Title: sec26 (Coatomer subunit beta) in Schizosaccharomyces pombe [Q9UUF7]

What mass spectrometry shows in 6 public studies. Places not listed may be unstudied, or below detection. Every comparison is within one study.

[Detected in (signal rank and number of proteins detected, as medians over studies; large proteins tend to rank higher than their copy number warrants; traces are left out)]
- cultured cells | #490 of 1800 (4 studies, 330 to 760)

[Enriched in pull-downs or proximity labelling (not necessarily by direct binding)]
- Hap2-GFP pull-down vs untagged control — anti-GFP pull-downs from fission yeast cells — 4.3× (n=3)
- Epe1ΔN150-GFP pull-down vs untagged control — anti-GFP pull-downs from Schizosaccharomyces pombe cells — quantified only in Epe1ΔN150-GFP (n=3)